Pseudomonas aeruginosa PA14_53200, DUF2059 domain-containing protein

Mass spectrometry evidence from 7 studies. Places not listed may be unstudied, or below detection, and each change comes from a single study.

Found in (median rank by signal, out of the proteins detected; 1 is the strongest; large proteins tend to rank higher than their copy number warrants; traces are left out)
cultured cells | rank 280 of 2400 (7 studies, 140 to 980)
pellicle biofilm | rank 1100 of 1800 (1 study)

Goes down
nutrient-replete growth vs 48 h nitrogen starvation — Pseudomonas aeruginosa UCBPP-PA14 cells in MOPS minimal medium — 1.8× (n=4)

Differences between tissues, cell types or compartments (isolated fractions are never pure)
polyphosphate granule-enriched pellet vs whole cell lysate — Pseudomonas aeruginosa UCBPP-PA14 cells grown in minimal medium — quantified only in Whole lysate (n=2)